Enpp6 – Glycerophosphocholine cholinephosphodiesterase ENPP6, Mus musculus [Q8BGN3]

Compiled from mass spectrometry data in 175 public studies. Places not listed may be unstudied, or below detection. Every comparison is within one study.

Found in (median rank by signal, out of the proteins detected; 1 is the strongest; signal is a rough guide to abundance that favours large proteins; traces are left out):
corpus callosum [no. 480 of 5100 (2 studies, 460 to 500)]
spinal cord [no. 400 of 3300 (6 studies, 38 to 1100)]
brainstem [no. 1200 of 5000 (2 studies, 920 to 1400)]
liver sinusoidal endothelial cells [no. 1400 of 6500 (1 study)]
cerebral cortex [no. 1300 of 5000 (13 studies, middle half 1100 to 1900)]
thalamus [no. 1300 of 5200 (2 studies, 920 to 1700)]
brain [no. 1300 of 5200 (38 studies, middle half 860 to 1800)]
forebrain [no. 1700 of 7600 (1 study)]
hypothalamus [no. 1700 of 6200 (6 studies, 1200 to 1800)]
striatum [no. 1600 of 5100 (9 studies, middle half 760 to 2000)]
Purkinje cells [no. 1200 of 2600 (1 study)]
cerebellum [no. 1500 of 4500 (10 studies, middle half 1400 to 2000)]
ventral tegmental area [no. 1300 of 3200 (1 study)]
cerebrospinal fluid [no. 1100 of 2100 (2 studies, 920 to 1200)]
ventral mesencephalon [no. 920 of 1500 (1 study)]
hippocampus [no. 1600 of 4500 (37 studies, middle half 1400 to 2200)]
caudate putamen [no. 940 of 1500 (1 study)]
cortex [no. 1600 of 4200 (3 studies, 1000 to 4000)]
cortical cultures [no. 1700 of 4200 (1 study)]
nucleus accumbens [no. 1100 of 1900 (3 studies, 620 to 2600)]
medial forebrain bundle [no. 1000 of 1500 (1 study)]
cortical cultures (Mus musculus with Human alphaherpesvirus 1) [no. 1800 of 4100 (1 study)]
midbrain [no. 2000 of 5100 (1 study)]
kidney tubules [no. 2200 of 6100 (2 studies, 1900 to 2600)]
prefrontal cortex [no. 2400 of 5600 (4 studies, 1800 to 3500)]
frontal cortex [no. 2400 of 5400 (2 studies, 1900 to 2900)]
superior mesenteric artery [no. 1700 of 2400 (1 study)]
astrocytes [no. 3000 of 6200 (1 study)]
liver endothelial cells [no. 2500 of 4100 (1 study)]
circle of Willis [no. 2500 of 4000 (1 study)]
right atrium [no. 2900 of 5500 (1 study)]
hippocampal neurons [no. 3600 of 8000 (1 study)]
aorta [no. 2900 of 4800 (1 study)]
kidney [no. 3300 of 5800 (12 studies, middle half 2400 to 3700)]
right ventricle [no. 3200 of 5100 (1 study)]
left atrium [no. 3600 of 5500 (1 study)]
dorsal root ganglion [no. 4100 of 6600 (2 studies, 3700 to 4600)]
microglia [no. 4200 of 6600 (2 studies, 3800 to 4700)]
liver [no. 4700 of 7200 (7 studies, 2000 to 6100)]
hippocampal graft (Homo sapiens with Mus musculus) [no. 4900 of 7600 (1 study)]
thoracic aorta [no. 5400 of 7900 (1 study)]
glomeruli [no. 6000 of 9700 (1 study)]
spinal cord macrophages [no. 5800 of 8400 (1 study)]

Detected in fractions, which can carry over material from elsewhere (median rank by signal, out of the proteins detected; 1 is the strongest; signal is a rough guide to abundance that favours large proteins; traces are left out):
brain and spinal cord, myelin [no. 240 of 4400 (1 study)]
brain, myelin [no. 140 of 1000 (3 studies, 84 to 180)]
spinal cord, insoluble fraction [no. 350 of 3800 (1 study)]
brain, synaptic vesicles [no. 430 of 3100 (1 study)]
forebrain, integral membranes [no. 360 of 1900 (1 study)]
brain, extracellular vesicles [no. 420 of 2500 (2 studies, 330 to 500)]
brain, membranes [no. 550 of 3900 (3 studies, 400 to 860)]
kidney, integral membranes [no. 430 of 1700 (1 study)]
hippocampus, synaptosomes [no. 1100 of 8100 (1 study)]
striatum, synaptosomes [no. 1200 of 7800 (1 study)]
cerebral cortex, synaptosomes [no. 1400 of 8100 (1 study)]
cerebellum, synaptic membranes [no. 870 of 3000 (1 study)]
hippocampus, cytosol [no. 1500 of 7800 (1 study)]
inferior colliculus, synaptosome-enriched P2 fraction [no. 1200 of 4700 (1 study)]
cerebral cortex, synaptoneurosomes [no. 1700 of 8600 (1 study)]
cerebral cortex, cytosol [no. 1800 of 8200 (1 study)]

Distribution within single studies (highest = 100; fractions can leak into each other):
brain 100, kidney 34, liver 29
cerebellum 100, hippocampus 72, cerebral cortex 38
brain 100, kidney 32, liver 29
brain 100, kidney 20, heart 13
dorsal spinal cord 100, dorsal root ganglion 5, paw skin 5, sciatic nerve 4
septum 100, striatum 85, tectum 83, cerebellum 73, down to olfactory bulb 39

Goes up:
brain of C57BL/6J mice | 4 weeks vs 1 week of age | 14× (n=9)
cerebrospinal fluid of 3-month-old C57BL/6J mice | pexidartinib (PLX3397) microglia depletion vs untreated control | 2.5× (n=9)
kidney of C57BL/6J mice | 4 weeks vs 1 week of age | 4.7× (n=10)
livers of adult female mice after 24 h fasting | hepatocyte Tsc1 knockout with RagA GTP vs wild type | 1.4× (n=4)
striatum of mice | R6/2 vs non-carrier, both with astrocyte-targeted ZFP | 2.2× (n=3)

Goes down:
brainstem of 10-day-old mice | Pex2 knockout vs control | 1.6× (n=5)
decellularized extracellular matrix of colon from mice | DSS colitis day 10 vs healthy | 7× (n=5)
decellularized extracellular matrix of colon from mice | DSS colitis day 80 vs healthy | 11× (n=5)
kidney of 21-month-old male C57BL/6J mice | young plasma sEV injection vs PBS injection | 1.3× (n=4)
kidney of adult male C57BL/6 mice | sepsis-associated acute kidney injury vs sepsis without kidney injury, both 24 h after LPS | 2.5× (n=6)
liver of mice | advanced NASH (fibrotic) vs normal | 2.3× (n=8)
spinal cord of mice | spinal cord injury (28 days) vs sham | 15× (n=3)
superior mesenteric artery of 14-week-old mice | smooth muscle-specific LRP1 knockout vs wild type | quantified only in wild type (n=4)

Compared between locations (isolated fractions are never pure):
Mus musculus | isolated brain endothelial cells vs full brain tissue | 18× lower (n=4)
Mus musculus synaptic membranes | cerebellum vs hippocampus, males | 2.1× higher (n=4)
Mus musculus | cerebellum vs frontal cortex | 1.6× higher (n=8)
Mus musculus | dorsal spinal cord vs dorsal root ganglia | 17× higher (n=6)
Mus musculus | kidney vs brain | 3× lower (n=2)
Mus musculus | kidney vs brain | 3.2× lower (n=2)
Mus musculus nuclear extract | kidney vs liver, ZT4 | 7.9× higher (n=3)
Mus musculus nuclear extract | kidney vs liver, ZT7 | 7.3× higher (n=3)
Mus musculus | liver vs brain | 3.4× lower (n=2)
Mus musculus | liver vs brain | 3.5× lower (n=2)